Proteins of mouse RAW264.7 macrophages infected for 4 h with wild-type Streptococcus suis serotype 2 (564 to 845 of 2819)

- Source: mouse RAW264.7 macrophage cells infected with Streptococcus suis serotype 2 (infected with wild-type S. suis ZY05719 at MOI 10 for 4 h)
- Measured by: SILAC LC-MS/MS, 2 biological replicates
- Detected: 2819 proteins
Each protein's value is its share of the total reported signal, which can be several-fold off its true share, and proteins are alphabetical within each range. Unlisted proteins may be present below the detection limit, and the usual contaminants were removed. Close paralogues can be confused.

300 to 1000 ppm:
- Bub3 (Mitotic checkpoint protein BUB3)
- Dnaja1 (DnaJ homolog subfamily A member 1)
- Lbr (Delta(14)-sterol reductase LBR)
- Psmc6 (26S proteasome regulatory subunit 10B)
- Snrnp70 (U1 small nuclear ribonucleoprotein 70 kDa)
- Srp72 (Signal recognition particle subunit SRP72)
- Tbcb (Tubulin-folding cofactor B)
- Tpp2 (Tripeptidyl-peptidase 2)
- Trim28 (Transcription intermediary factor 1-beta)
- Uso1 (General vesicular transport factor p115)

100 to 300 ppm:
- Abce1 (ATP-binding cassette sub-family E member 1)
- Abcf2 (ATP-binding cassette sub-family F member 2)
- Acadl (Long-chain specific acyl-CoA dehydrogenase, mitochondrial)
- Acox3 (Peroxisomal acyl-coenzyme A oxidase 3)
- Actr1a (Alpha-centractin)
- Afg2a (ATPase family gene 2 protein homolog A)
- Ahsa1 (Activator of 90 kDa heat shock protein ATPase homolog 1)
- Aimp1 (Aminoacyl tRNA synthase complex-interacting multifunctional protein 1)
- Ak2 (Adenylate kinase 2, mitochondrial)
- Alcam (CD166 antigen)
- Aldh18a1 (Delta-1-pyrroline-5-carboxylate synthase)
- Anxa4 (Annexin A4)
- Api5 (Apoptosis inhibitor 5)
- Arf3/Arf1 (ADP-ribosylation factor 3)
- Arhgef1 (Rho guanine nucleotide exchange factor 1)
- Arhgef7 (Rho guanine nucleotide exchange factor)
- Arpc3 (Actin-related protein 2/3 complex subunit 3)
- Asph (Aspartyl/asparaginyl beta-hydroxylase)
- Atp2b1/Atp2b4 (Plasma membrane calcium-transporting ATPase 1)
- Atp5if1 (ATPase inhibitor, mitochondrial)
- Atp5me (ATP synthase F(0) complex subunit e, mitochondrial)
- Atp6v1e1 (V-type proton ATPase subunit E 1)
- Atp6v1g1 (V-type proton ATPase subunit G 1)
- Atxn2l (Ataxin-2-like protein)
- Bcap29 (B-cell receptor-associated protein 29)
- Blmh (Bleomycin hydrolase)
- Bltp1 (Bridge-like lipid transfer protein family member 1)
- Bsg (Basigin)
- Bzw1 (eIF5-mimic protein 2)
- Bzw2 (eIF5-mimic protein 1)
- Cbr1 (Carbonyl reductase [NADPH] 1)
- Cd63 (CD63 antigen)
- Cd68 (Macrosialin)
- Cd9 (CD9 antigen)
- Cdv3 (Protein CDV3)
- Celf2 (CUGBP Elav-like family member 2)
- Cggbp1 (CGG triplet repeat-binding protein 1)
- Chchd3 (MICOS complex subunit Mic19)
- Chd4 (Chromodomain-helicase-DNA-binding protein 4)
- Clint1 (Clathrin interactor 1)
- Clta (Clathrin light chain A)
- Copb2 (Coatomer subunit beta')
- Copg1 (Coatomer subunit gamma-1)
- Cops6 (COP9 signalosome complex subunit 6)
- Cotl1 (Coactosin-like protein)
- Cox4i1 (Cytochrome c oxidase subunit 4 isoform 1, mitochondrial)
- Cox6b1 (Cytochrome c oxidase subunit 6B1)
- Csde1 (Cold shock domain-containing protein E1)
- Ctps1 (CTP synthase 1)
- Cyfip1 (Cytoplasmic FMR1-interacting protein 1)
- Dab2 (Disabled homolog 2)
- Dbi (Acyl-CoA-binding protein)
- Dcps (m7GpppX diphosphatase)
- Ddb1 (DNA damage-binding protein 1)
- Ddost (Dolichyl-diphosphooligosaccharide--protein glycosyltransferase 48 kDa subunit)
- Ddx19a (ATP-dependent RNA helicase DDX19A)
- Ddx6 (Probable ATP-dependent RNA helicase DDX6)
- Denr (Density-regulated protein)
- Dera (Deoxyribose-phosphate aldolase)
- Dhfr (Dihydrofolate reductase)
- Dhx9 (ATP-dependent RNA helicase A)
- Dimt1 (Dimethyladenosine transferase)
- Dlat (Dihydrolipoyllysine-residue acetyltransferase component of pyruvate dehydrogenase complex, mitochondrial)
- Dlst (Dihydrolipoyllysine-residue succinyltransferase component of 2-oxoglutarate dehydrogenase complex, mitochondrial)
- Dnah17 (Dynein axonemal heavy chain 17)
- Dnah3 (Dynein axonemal heavy chain 3)
- Dnaja2 (DnaJ homolog subfamily A member 2)
- Dnajb11 (DnaJ homolog subfamily B member 11)
- Dnm1l (Dynamin-1-like protein)
- Dnm2 (Dynamin-2)
- Dpp3 (Dipeptidyl peptidase 3)
- Dstn (Destrin)
- Dync1i2 (Cytoplasmic dynein 1 intermediate chain 2)
- Dynll2 (Dynein light chain 2, cytoplasmic)
- Eif1 (Eukaryotic translation initiation factor 1)
- Eif2a (Eukaryotic translation initiation factor 2A)
- Eif2b5 (Translation initiation factor eIF2B subunit epsilon)
- Eif2s2 (Eukaryotic translation initiation factor 2 subunit 2)
- Eif2s3x (Eukaryotic translation initiation factor 2 subunit 3, X-linked)
- Eif3b (Eukaryotic translation initiation factor 3 subunit B)
- Eif3d (Eukaryotic translation initiation factor 3 subunit D)
- Eif3k (Eukaryotic translation initiation factor 3 subunit K)
- Eif4a3 (Eukaryotic initiation factor 4A-III)
- Eif4g2 (Eukaryotic translation initiation factor 4 gamma 2)
- Eif5b (Eukaryotic translation initiation factor 5B)
- Eif6 (Eukaryotic translation initiation factor 6)
- Elob (Elongin-B)
- Eloc (Elongin-C)
- Eno3 (Beta-enolase)
- Etfb (Electron transfer flavoprotein subunit beta)
- Ewsr1 (RNA-binding protein EWS)
- Ezr (Ezrin)
- Farsa (Phenylalanine--tRNA ligase alpha subunit)
- G3bp2 (Ras GTPase-activating protein-binding protein 2)
- Galk1 (Galactokinase)
- Ganab (Neutral alpha-glucosidase AB)
- Gart (Trifunctional purine biosynthetic protein adenosine-3)
- Gfpt1 (Glutamine--fructose-6-phosphate aminotransferase [isomerizing] 1)
- Gigyf2 (GRB10-interacting GYF protein 2)
- Glod4 (Glyoxalase domain-containing protein 4)
- Glrx3 (Glutaredoxin-3)
- Gmps (GMP synthase [glutamine-hydrolyzing])
- Gnl3 (Guanine nucleotide-binding protein-like 3)
- Grb2 (Growth factor receptor-bound protein 2)
- Gria1/Gria4 (Glutamate receptor 1)
- Gsr (Glutathione reductase, mitochondrial)
- H1-0 (Histone H1.0)
- H2-K1 (H-2 class I histocompatibility antigen, K-D alpha chain)
- Hadhb (Trifunctional enzyme subunit beta, mitochondrial)
- Hcfc1 (Host cell factor 1)
- Heatr5b (HEAT repeat-containing protein 5B)
- Hexb (Beta-hexosaminidase subunit beta)
- Hk2 (Hexokinase-2)
- Hk3 (Hexokinase-3)
- Hmga2 (High mobility group protein HMGI-C)
- Hnrnpc (Heterogeneous nuclear ribonucleoproteins C1/C2)
- Hnrnph1/Hnrnph2 (Heterogeneous nuclear ribonucleoprotein H)
- Ide (Insulin-degrading enzyme)
- Idh3b (Isocitrate dehydrogenase [NAD] subunit, mitochondrial)
- Idi1 (Isopentenyl-diphosphate Delta-isomerase 1)
- Ifi44l (Interferon-induced protein 44-like)
- Ifitm3 (Interferon-induced transmembrane protein 3)
- Impa1 (Inositol monophosphatase 1)
- Ipo7 (Importin-7)
- Khdrbs1 (KH domain-containing, RNA-binding, signal transduction-associated protein 1)
- Kpna3 (Importin subunit alpha-4)
- Lamp1 (Lysosome-associated membrane glycoprotein 1)
- Lcp2 (Lymphocyte cytosolic protein 2)
- Lman2 (Vesicular integral-membrane protein VIP36)
- Lmnb2 (Lamin-B2)
- Lrp1 (Prolow-density lipoprotein receptor-related protein 1)
- Luc7l2 (Putative RNA-binding protein Luc7-like 2)
- Luc7l3 (Luc7-like protein 3)
- Lyz2 (Lysozyme C-2)
- Manf (Mesencephalic astrocyte-derived neurotrophic factor)
- Mat2a (S-adenosylmethionine synthase isoform type-2)
- Mcm3 (DNA replication licensing factor MCM3)
- Mcm4 (DNA replication licensing factor MCM4)
- Mcm6 (DNA replication licensing factor MCM6)
- Mcm7 (DNA replication licensing factor MCM7)
- Me2 (NAD-dependent malic enzyme, mitochondrial)
- Mki67 (Proliferation marker protein Ki-67)
- Mogs (Mannosyl-oligosaccharide glucosidase)
- Mri1 (Methylthioribose-1-phosphate isomerase)
- Mtdh (Protein LYRIC)
- Mtpn (Myotrophin)
- Myo1d (Unconventional myosin-Id)
- Myo1e (Unconventional myosin-Ie)
- Myof (Myoferlin)
- Naa15 (N-alpha-acetyltransferase 15, NatA auxiliary subunit)
- Nap1l4 (Nucleosome assembly protein 1-like 4)
- Ncbp1 (Nuclear cap-binding protein subunit 1)
- Ndufs1 (NADH-ubiquinone oxidoreductase 75 kDa subunit, mitochondrial)
- Nit2 (Omega-amidase NIT2)
- Nmral1 (NmrA-like family domain-containing protein 1)
- Nono (Non-POU domain-containing octamer-binding protein)
- Nop56 (Nucleolar protein 56)
- Nudt21 (Cleavage and polyadenylation specificity factor subunit 5)
- Nup205 (Nucleoporin 205)
- Nup93 (Nuclear pore complex protein Nup93)
- Oas3 (2'-5'-oligoadenylate synthase 3)
- Oat (Ornithine aminotransferase, mitochondrial)
- Odc1 (Ornithine decarboxylase)
- Ola1 (Obg-like ATPase 1)
- Pabpc4 (Polyadenylate-binding protein)
- Pabpn1 (Polyadenylate-binding protein 2)
- Pafah1b1 (Platelet-activating factor acetylhydrolase IB subunit beta)
- Parp1 (Poly [ADP-ribose] polymerase 1)
- Pcnp (PEST proteolytic signal-containing nuclear protein)
- Pdhb (Pyruvate dehydrogenase E1 component subunit beta, mitochondrial)
- Phf10 (PHD finger protein 10)
- Picalm (Phosphatidylinositol-binding clathrin assembly protein)
- Pitpnb (Phosphatidylinositol transfer protein beta isoform)
- Pla2g4a (Cytosolic phospholipase A2)
- Plek (Pleckstrin)
- Pmm2 (Phosphomannomutase 2)
- Pnp (Purine nucleoside phosphorylase)
- Pnpt1 (Polyribonucleotide nucleotidyltransferase 1, mitochondrial)
- Ppm1g (Protein phosphatase 1G)
- Ppp5c (Serine/threonine-protein phosphatase 5)
- Prdx3 (Thioredoxin-dependent peroxide reductase, mitochondrial)
- Prpf19 (Pre-mRNA-processing factor 19)
- Prpf8 (Pre-mRNA-processing-splicing factor 8)
- Psma2 (Proteasome subunit alpha type-2)
- Psmb2 (Proteasome subunit beta type-2)
- Psmb3 (Proteasome subunit beta type-3)
- Psmb6 (Proteasome subunit beta type-6)
- Psmb7 (Proteasome subunit beta type-7)
- Psmb8 (Proteasome subunit beta type-8)
- Psmc3 (26S proteasome regulatory subunit 6A)
- Psmd1 (26S proteasome non-ATPase regulatory subunit 1)
- Psmd14 (26S proteasome non-ATPase regulatory subunit 14)
- Psmd4 (26S proteasome non-ATPase regulatory subunit 4)
- Psmd8 (26S proteasome non-ATPase regulatory subunit 8)
- Psme2 (Proteasome activator complex subunit 2)
- Psme3 (Proteasome activator complex subunit 3)
- Psph (Phosphoserine phosphatase)
- Ptprc (Receptor-type tyrosine-protein phosphatase C)
- Q91Z58 (Uncharacterized protein C6orf132 homolog)
- Rab2a/Rab2b (Ras-related protein Rab-2A)
- Ranbp2 (E3 SUMO-protein ligase RanBP2)
- Ranbp3 (Ran-binding protein 3)
- Rangap1 (Ran GTPase-activating protein 1)
- Rexo2 (Oligoribonuclease, mitochondrial)
- Rhoa (Transforming protein RhoA)
- Rnpep (Aminopeptidase B)
- Rpa1 (Replication protein A 70 kDa DNA-binding subunit)
- Rpl38 (Large ribosomal subunit protein eL38)
- Rps14 (Small ribosomal subunit protein uS11)
- Rps26 (Small ribosomal subunit protein eS26)
- Rps6ka3 (Ribosomal protein S6 kinase alpha-3)
- RTRAF (RNA transcription, translation and transport factor protein)
- Samhd1 (Deoxynucleoside triphosphate triphosphohydrolase SAMHD1)
- Sar1a (Small COPII coat GTPase SAR1A)
- Scp2 (Sterol carrier protein 2)
- Sdhb (Succinate dehydrogenase [ubiquinone] iron-sulfur subunit, mitochondrial)
- Septin11 (Septin-11)
- Septin2 (Septin-2)
- Septin7 (Septin-7)
- Sf3b1 (Splicing factor 3B subunit 1)
- Sf3b3 (Splicing factor 3B subunit 3)
- Sgpl1 (Sphingosine-1-phosphate lyase 1)
- Slc1a5 (Neutral amino acid transporter B(0))
- Slc25a11 (Mitochondrial 2-oxoglutarate/malate carrier protein)
- Slc25a12 (Electrogenic aspartate/glutamate antiporter SLC25A12, mitochondrial)
- Slc25a13 (Electrogenic aspartate/glutamate antiporter SLC25A13, mitochondrial)
- Slc25a4 (ADP/ATP translocase 1)
- Smarca5 (SWI/SNF-related matrix-associated actin-dependent regulator of chromatin subfamily A member 5)
- Smc1a (Structural maintenance of chromosomes protein 1A)
- Smc3 (Structural maintenance of chromosomes protein 3)
- Smc4 (Structural maintenance of chromosomes protein 4)
- Snrnp200 (U5 small nuclear ribonucleoprotein 200 kDa helicase)
- Snrpb2 (U2 small nuclear ribonucleoprotein B'')
- Snrpd2 (Small nuclear ribonucleoprotein Sm D2)
- Snx2 (Sorting nexin-2)
- Snx9 (Sorting nexin-9)
- Spcs3 (Signal peptidase complex subunit 3)
- Spp1 (Osteopontin)
- Srp68 (Signal recognition particle subunit SRP68)
- Srpra (Signal recognition particle receptor subunit alpha)
- Srsf1 (Serine/arginine-rich splicing factor 1)
- Srsf6 (Serine/arginine-rich splicing factor 6)
- Stoml2 (Stomatin-like protein 2, mitochondrial)
- Suclg1 (Succinate--CoA ligase [ADP/GDP-forming] subunit alpha, mitochondrial)
- Suclg2 (Succinate--CoA ligase [GDP-forming] subunit beta, mitochondrial)
- Swap70 (Switch-associated protein 70)
- Thop1 (Thimet oligopeptidase)
- Tln2 (Talin-2)
- Tmed1 (Transmembrane emp24 domain-containing protein 1)
- Tmpo (Lamina-associated polypeptide 2, isoforms alpha/zeta)
- Top3b (DNA topoisomerase 3-beta-1)
- Tpd52 (Tumor protein D52)
- Tpr (Nucleoprotein TPR)
- Trip11 (Thyroid hormone receptor interactor 11)
- Tsn (Translin)
- Tubb6 (Tubulin beta-6 chain)
- Tufm (Elongation factor Tu, mitochondrial)
- Txndc5 (Thioredoxin domain-containing protein 5)
- Txnrd1 (Thioredoxin reductase 1, cytoplasmic)
- Ubap2l (Ubiquitin-associated protein 2-like)
- Uchl5 (Ubiquitin carboxyl-terminal hydrolase isozyme L5)
- Uck2 (Uridine-cytidine kinase 2)
- Uggt1 (UDP-glucose:glycoprotein glucosyltransferase 1)
- Umps (Uridine 5'-monophosphate synthase)
- Upf1 (Regulator of nonsense transcripts 1)
- Uqcrc1 (Cytochrome b-c1 complex subunit 1, mitochondrial)
- Usp5 (Ubiquitin carboxyl-terminal hydrolase 5)
- Vapa (Vesicle-associated membrane protein-associated protein A)
- Vat1 (Synaptic vesicle membrane protein VAT-1 homolog)
- Vps29 (Vacuolar protein sorting-associated protein 29)
- Xpnpep1 (Xaa-Pro aminopeptidase 1)
- Xpo1 (Exportin-1)